Title: Trypanosoma cruzi TCDM_05787 Uncharacterized protein

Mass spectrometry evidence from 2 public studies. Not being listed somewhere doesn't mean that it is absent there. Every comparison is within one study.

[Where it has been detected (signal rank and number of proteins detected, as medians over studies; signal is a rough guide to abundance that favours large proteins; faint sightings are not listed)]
  cultured cells (Trypanosoma cruzi with Rattus norvegicus) — #1100 of 3100 (1 study)
  cultured cells — #1400 of 3400 (2 studies, 1000 to 1700)

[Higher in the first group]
  metacyclic trypomastigotes vs epimastigotes — Trypanosoma cruzi Sylvio X10 metacyclic trypomastigotes purified from culture vs Trypanosoma cruzi Sylvio X10 epimastigotes from axenic culture — 1.5× (n=4)
  amastigotes vs epimastigotes — Trypanosoma cruzi Sylvio X10 amastigotes purified from infected H9-C2 cardiomyocyte cultures vs Trypanosoma cruzi Sylvio X10 epimastigotes from axenic culture — 2× (n=4)
  cell-derived trypomastigotes vs epimastigotes — Trypanosoma cruzi Sylvio X10 cell culture-derived trypomastigotes from infected H9-C2 cardiomyocyte cultures vs Trypanosoma cruzi Sylvio X10 epimastigotes from axenic culture — 1.3× (n=4)